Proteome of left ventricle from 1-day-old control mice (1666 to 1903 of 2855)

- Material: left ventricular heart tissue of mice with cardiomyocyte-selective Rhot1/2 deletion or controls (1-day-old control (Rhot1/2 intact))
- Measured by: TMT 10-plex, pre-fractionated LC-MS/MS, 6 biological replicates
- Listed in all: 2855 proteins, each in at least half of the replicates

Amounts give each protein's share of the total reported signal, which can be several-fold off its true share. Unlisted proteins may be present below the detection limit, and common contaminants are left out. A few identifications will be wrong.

Heat shock protein 105 kDa (Hsph1): 27 ppm; Apoptosis-associated speck-like protein containing a CARD (Pycard): 27 ppm; FYVE and coiled-coil domain-containing protein 1 (Fyco1): 27 ppm; Small ribosomal subunit protein uS10m (Mrps10): 27 ppm; Protein Hook homolog 3 (Hook3): 27 ppm; High mobility group nucleosome-binding domain-containing protein 3 (Hmgn3): 27 ppm; Importin subunit alpha-4 (Kpna3): 26 ppm; Eukaryotic translation initiation factor 6 (Eif6): 26 ppm; Palmdelphin (Palmd): 26 ppm; Large ribosomal subunit protein bL17m (Mrpl17): 26 ppm; Mitochondrial import inner membrane translocase subunit TIM14 (Dnajc19): 26 ppm; Ceruloplasmin (Cp): 26 ppm; WD40 repeat-containing protein SMU1 (Smu1): 26 ppm; ADP-ribosylation factor GTPase-activating protein 2 (Arfgap2): 26 ppm; SEC23-interacting protein (Sec23ip): 26 ppm; AP-1 complex subunit mu-1 (Ap1m1/Ap1m2): 26 ppm; 5'(3')-deoxyribonucleotidase, cytosolic type (Nt5c): 26 ppm; FAS-associated death domain protein (Fadd): 25 ppm; Alpha-actinin-3 (Actn3): 25 ppm; Collagen alpha-1(XV) chain (Col15a1): 25 ppm; Ubiquitin-fold modifier-conjugating enzyme 1 (Ufc1): 25 ppm; Solute carrier family 2, facilitated glucose transporter member 1 (Slc2a1): 25 ppm; Trans-1,2-dihydrobenzene-1,2-diol dehydrogenase (Dhdh): 25 ppm.
Beta-centractin (Actr1b): 25 ppm; Complex I intermediate-associated protein 30, mitochondrial (Ndufaf1): 25 ppm; Guanine nucleotide-binding protein G(I)/G(S)/G(O) subunit gamma-5 (Gng5): 25 ppm; U2 small nuclear ribonucleoprotein A' (Snrpa1): 25 ppm; Serine/threonine-protein kinase OSR1 (Oxsr1): 25 ppm; G-rich sequence factor 1 (Grsf1): 25 ppm; Mitogen-activated protein kinase 3 (Mapk3): 25 ppm; Histone deacetylase 2 (Hdac2): 25 ppm; Luc7-like protein 3 (Luc7l3): 25 ppm; Dynein light chain roadblock-type 1 (Dynlrb1): 25 ppm; Vesicular integral-membrane protein VIP36 (Lman2): 25 ppm; Polymerase delta-interacting protein 2 (Poldip2): 25 ppm; Novel acetylcholine receptor chaperone (Tmem35a): 25 ppm; D-beta-hydroxybutyrate dehydrogenase, mitochondrial (Bdh1): 25 ppm; Calponin-2 (Cnn2): 25 ppm; Nuclear pore complex protein Nup93 (Nup93): 25 ppm; Serine hydrolase RBBP9 (Rbbp9): 24 ppm; Ras-related protein Rab-3A (Rab3a): 24 ppm; Stalled ribosome sensor GCN1 (Gcn1): 24 ppm; RNA-binding protein 5 (Rbm5): 24 ppm; MAP7 domain-containing protein 1 (Map7d1): 24 ppm; Evolutionarily conserved signaling intermediate in Toll pathway, mitochondrial (Ecsit): 24 ppm; ADP-sugar pyrophosphatase (Nudt5): 24 ppm.
Ragulator complex protein LAMTOR3 (Lamtor3): 24 ppm; Ras-related protein R-Ras (Rras): 24 ppm; Sulfite oxidase, mitochondrial (Suox): 24 ppm; Tubulin beta-3 chain (Tubb3): 24 ppm, found in 5 of 6; Histone-binding protein RBBP4 (Rbbp4): 24 ppm; Glutamyl-tRNA(Gln) amidotransferase subunit A, mitochondrial (Qrsl1): 24 ppm; Microtubule-associated protein 1B (Map1b): 24 ppm; Sorting nexin-12 (Snx12): 24 ppm; Coiled-coil domain-containing protein 90B, mitochondrial (Ccdc90b): 24 ppm; ADP-ribosylation factor-binding protein GGA1 (Gga1): 24 ppm; U6 snRNA-associated Sm-like protein LSm7 (Lsm7): 24 ppm; Small ribosomal subunit protein uS15m (Mrps15): 24 ppm; Stefin-1 (Stfa1): 24 ppm; CLIP-associating protein 1 (Clasp1): 23 ppm; Storkhead-box protein 1 (Stox1): 23 ppm, found in 4 of 6; 1,5-anhydro-D-fructose reductase (Akr1e2): 23 ppm; Small ribosomal subunit protein mS25 (Mrps25): 23 ppm; Small ribosomal subunit protein bS1m (Mrps28): 23 ppm; Phenylalanine--tRNA ligase, mitochondrial (Fars2): 23 ppm; Thioredoxin-related transmembrane protein 2 (Tmx2): 23 ppm; RNA-binding protein Musashi homolog 2 (Msi2): 23 ppm; Inter-alpha-trypsin inhibitor heavy chain H1 (Itih1): 23 ppm; Probable thioesterase PNKD (Pnkd): 23 ppm.
Nuclear pore complex protein Nup155 (Nup155/Lrrc7): 23 ppm; Serine/threonine/tyrosine-interacting-like protein 2 (Styxl2): 23 ppm; Stomatin (Stom): 23 ppm; Echinoderm microtubule-associated protein-like 1 (Eml1): 23 ppm; Zinc finger CCCH domain-containing protein 15 (Zc3h15): 23 ppm; Centromere protein V (Cenpv): 23 ppm; Sister chromatid cohesion protein PDS5 homolog B (Pds5b): 23 ppm; Mitochondrial disaggregase (Clpb): 23 ppm; RNA binding motif protein, X-linked-like-1 (Rbmxl1): 23 ppm; Jupiter microtubule associated homolog 2 (Jpt2): 23 ppm; mRNA cap guanine-N(7) methyltransferase (Rnmt): 23 ppm, found in 4 of 6; Complement component C1q receptor (Cd93): 23 ppm; Small ribosomal subunit protein uS5m (Mrps5): 23 ppm; Polypyrimidine tract-binding protein 2 (Ptbp2): 23 ppm; Sorbitol dehydrogenase (Sord): 23 ppm, found in 4 of 6; Zinc finger matrin-type protein 2 (Zmat2): 23 ppm; Acetyl-CoA carboxylase 2 (Acacb): 23 ppm; Golgi resident protein GCP60 (Acbd3): 23 ppm; Versican core protein (Vcan): 23 ppm; Cyclin-dependent kinase 1 (Cdk1): 23 ppm; Agrin (Agrn): 23 ppm; Microtubule-associated protein 1A (Map1a): 23 ppm; Mitochondrial intermembrane space import and assembly protein 40 (Chchd4): 22 ppm.
Cullin-1 (Cul1): 22 ppm; SH3 domain-binding glutamic acid-rich-like protein 3 (Sh3bgrl3): 22 ppm; ATP-dependent clpX-like chaperone, mitochondrial (Clpx): 22 ppm; Lysosome-associated membrane glycoprotein 2 (Lamp2): 22 ppm; Starch-binding domain-containing protein 1 (Stbd1): 22 ppm; Tropomyosin beta chain (Tpm2): 22 ppm; Large ribosomal subunit protein mL43 (Mrpl43): 22 ppm; Huntingtin-interacting protein 1 (Hip1): 22 ppm; Nardilysin (Nrdc): 22 ppm; DNA replication licensing factor MCM7 (Mcm7): 22 ppm; Serine/threonine-protein phosphatase 6 regulatory subunit 3 (Ppp6r3): 22 ppm; THUMP domain-containing protein 1 (Thumpd1): 22 ppm; Adiponectin (Adipoq): 22 ppm; Arfaptin-1 (Arfip1): 22 ppm; Proton-coupled zinc antiporter SLC30A9, mitochondrial (Slc30a9): 22 ppm; Major vault protein (Mvp): 22 ppm; Large ribosomal subunit protein bL20m (Mrpl20/Gckr): 21 ppm; Acireductone dioxygenase (Adi1): 21 ppm, found in 4 of 6; Vasodilator-stimulated phosphoprotein (Vasp): 21 ppm; Tubulin alpha-1C chain (Tuba1c): 21 ppm; PSME3-interacting protein (Psme3ip1): 21 ppm; Large ribosomal subunit protein uL30m (Mrpl30): 21 ppm, found in 4 of 6; Replication protein A 14 kDa subunit (Rpa3): 21 ppm.
5'-AMP-activated protein kinase subunit beta-2 (Prkab2): 21 ppm; ER membrane protein complex subunit 8 (Emc8): 21 ppm; Chloride intracellular channel protein 5 (Clic5): 21 ppm; ADP-ribosylation factor-like protein 3 (Arl3): 21 ppm; Alpha-2-antiplasmin (Serpinf2): 21 ppm; Erlin-2 (Erlin2/Erlin1): 21 ppm; 7-methylguanosine phosphate-specific 5'-nucleotidase (Nt5c3b): 21 ppm; Centrosomal protein of 170 kDa (Cep170/Cep170b): 21 ppm, found in 4 of 6; Golgin subfamily A member 4 (Golga4): 21 ppm; Phosphoenolpyruvate carboxykinase [GTP], mitochondrial (Pck2): 21 ppm; Protein enabled homolog (Enah): 21 ppm; Large ribosomal subunit protein bL9m (Mrpl9): 21 ppm; PRA1 family protein 3 (Arl6ip5): 20 ppm; Myomesin-1 (Myom1): 20 ppm; AP-2 complex subunit alpha-1 (Ap2a1): 20 ppm; Synaptic vesicle membrane protein VAT-1 homolog (Vat1): 20 ppm; Small ribosomal subunit protein uS2m (Mrps2): 20 ppm; Progranulin (Grn): 20 ppm; Protein 4.1 (Epb41): 20 ppm; Protein phosphatase 1G (Ppm1g): 20 ppm; Pericentrin (Pcnt): 20 ppm, found in 4 of 6; 116 kDa U5 small nuclear ribonucleoprotein component (Eftud2): 20 ppm; BRO1 domain-containing protein BROX (Brox): 20 ppm.
N-alpha-acetyltransferase 10 (Naa10/Naa11): 20 ppm; Transcription elongation regulator 1 (Tcerg1): 20 ppm; Ubiquitin carboxyl-terminal hydrolase isozyme L5 (Uchl5): 20 ppm; Glutathione S-transferase 3, mitochondrial (Mgst3): 20 ppm; Oxaloacetate tautomerase Fahd2a, mitochondrial (Fahd2a): 20 ppm; Serine hydrolase-like protein (Serhl): 20 ppm; Filamin-A-interacting protein 1 (Filip1): 20 ppm; Integrin alpha-6 (Itga6): 20 ppm; Brain acid soluble protein 1 (Basp1): 20 ppm; Dephospho-CoA kinase domain-containing protein (Dcakd): 20 ppm; DDB1- and CUL4-associated factor 8 (Dcaf8): 20 ppm; Succinate dehydrogenase assembly factor 2, mitochondrial (Sdhaf2): 20 ppm; Endophilin-B2 (Sh3glb2): 20 ppm; NudC domain-containing protein 2 (Nudcd2): 20 ppm; Muscleblind-like protein 2 (Mbnl2): 20 ppm; Myopalladin (Mypn): 20 ppm; BAG family molecular chaperone regulator 1 (Bag1): 20 ppm; Large ribosomal subunit protein mL65 (Mrps30): 20 ppm; Pyridoxine-5'-phosphate oxidase (Pnpo): 19 ppm; Cullin-3 (Cul3): 19 ppm; 5'-AMP-activated protein kinase subunit beta-1 (Prkab1): 19 ppm; RNA-binding protein 39 (Rbm39): 19 ppm; Drebrin (Dbn1): 19 ppm.
Desmocollin-2 (Dsc2): 19 ppm; Iron-sulfur cluster assembly factor IBA57, mitochondrial (Iba57): 19 ppm; Guanine nucleotide-binding protein G(I)/G(S)/G(O) subunit gamma-2 (Gng2): 19 ppm; E3 SUMO-protein ligase RanBP2 (Ranbp2): 19 ppm; 5'-AMP-activated protein kinase catalytic subunit alpha-2 (Prkaa2): 19 ppm; Alanyl-tRNA editing protein Aarsd1 (Aarsd1): 19 ppm; Large ribosomal subunit protein bL19m (Mrpl19): 19 ppm; Glia maturation factor beta (Gmfb): 19 ppm; Mitochondrial fission regulator 1-like (Mtfr1l): 19 ppm; Signal transducer and activator of transcription 5B (Stat5b/Stat5a): 19 ppm; Collagen alpha-6(VI) chain (Col6a6): 19 ppm; Reticulon-3 (Rtn3): 19 ppm; SWI/SNF-related matrix-associated actin-dependent regulator of chromatin subfamily A member 5 (Smarca5): 19 ppm; Transmembrane emp24 domain-containing protein 4 (Tmed4): 19 ppm; Proto-oncogene tyrosine-protein kinase ROS (Ros1): 19 ppm; E3 ubiquitin-protein ligase UBR4 (Ubr4): 19 ppm; Trafficking protein particle complex subunit 3 (Trappc3): 19 ppm; Rabankyrin-5 (Ankfy1): 19 ppm; Glycine cleavage system H protein, mitochondrial (Gcsh): 19 ppm; Cullin-5 (Cul5): 19 ppm; Coiled-coil domain-containing protein 124 (Ccdc124): 19 ppm; E3 ubiquitin-protein ligase RNF114 (Rnf114): 19 ppm; Poly [ADP-ribose] polymerase 1 (Parp1): 19 ppm.
Golgin subfamily A member 2 (Golga2): 19 ppm; Sodium/potassium-transporting ATPase subunit beta-3 (Atp1b3): 19 ppm; Double-strand-break repair protein rad21 homolog (Rad21): 18 ppm; Eukaryotic translation initiation factor 4E-binding protein 1 (Eif4ebp1): 18 ppm; E3 ubiquitin-protein ligase ARIH1 (Arih1): 18 ppm; DNA replication licensing factor MCM2 (Mcm2): 18 ppm; Large ribosomal subunit protein mL41 (Mrpl41): 18 ppm; Swi5-dependent recombination DNA repair protein 1 homolog (Sfr1): 18 ppm; Small ubiquitin-related modifier 1 (Sumo1): 18 ppm; Plexin-D1 (Plxnd1): 18 ppm; Podocalyxin (Podxl): 18 ppm; Multiple coagulation factor deficiency protein 2 homolog (Mcfd2): 18 ppm; ATP-dependent (S)-NAD(P)H-hydrate dehydratase (Naxd): 18 ppm; Vacuolar protein sorting-associated protein 4B (Vps4b): 18 ppm; Transmembrane protein 65 (Tmem65): 18 ppm; Glycylpeptide N-tetradecanoyltransferase 1 (Nmt1): 18 ppm; Asparagine synthetase [glutamine-hydrolyzing] (Asns): 18 ppm; Reticulon-2 (Rtn2): 18 ppm; DnaJ homolog subfamily A member 4 (Dnaja4): 18 ppm; Small ubiquitin-related modifier 3 (Sumo3): 18 ppm, found in 4 of 6; NAD kinase 2, mitochondrial (Nadk2): 18 ppm; Mitogen-activated protein kinase 14 (Mapk14): 18 ppm; Large ribosomal subunit protein uL24m (Mrpl24): 18 ppm.
BOS complex subunit NOMO1 (Nomo1): 18 ppm; Membrane-associated progesterone receptor component 2 (Pgrmc2): 18 ppm; Vacuolar protein-sorting-associated protein 25 (Vps25): 17 ppm; Structural maintenance of chromosomes protein 2 (Smc2): 17 ppm; NAD-dependent protein deacetylase sirtuin-3 (Sirt3): 17 ppm; Large ribosomal subunit protein mL48 (Mrpl48): 17 ppm; Acetyl-coenzyme A synthetase, cytoplasmic (Acss2): 17 ppm; Rab-interacting lysosomal protein (Rilp): 17 ppm; Protein RCC2 (Rcc2): 17 ppm; Ataxin-10 (Atxn10): 17 ppm; Mitochondrial import inner membrane translocase subunit Tim23 (Timm23): 17 ppm; Aldose reductase-related protein 2 (Akr1b8): 17 ppm; Metastasis-associated protein MTA2 (Mta2): 17 ppm; RNA-binding protein with serine-rich domain 1 (Rnps1): 17 ppm; Calpastatin (Cast): 17 ppm; Malignant T-cell-amplified sequence 1 (Mcts1/Mcts2): 17 ppm; Protein transport protein Sec61 subunit beta (Sec61b): 17 ppm; Ribose-phosphate pyrophosphokinase 2 (Prps2): 17 ppm, found in 4 of 6; NAD(P)H oxidoreductase RTN4IP1, mitochondrial (Rtn4ip1): 17 ppm; Large proline-rich protein BAG6 (Bag6): 17 ppm; Ubiquitin-like protein 4A (Ubl4a): 17 ppm; Mitochondrial import inner membrane translocase subunit Tim10 B (Timm10b): 17 ppm; Cullin-4A (Cul4a): 17 ppm.
Oxysterol-binding protein-related protein 1 (Osbpl1a): 17 ppm; Serine/threonine-protein kinase PAK 2 (Pak2): 17 ppm; Ubiquitin carboxyl-terminal hydrolase 47 (Usp47): 17 ppm; U6 snRNA-associated Sm-like protein LSm4 (Lsm4): 17 ppm; Casein kinase II subunit beta (Csnk2b): 17 ppm; Plasma membrane calcium-transporting ATPase 1 (Atp2b1): 17 ppm; Myosin light chain 1/3, skeletal muscle isoform (Myl1): 17 ppm; Guanylate kinase (Guk1): 17 ppm.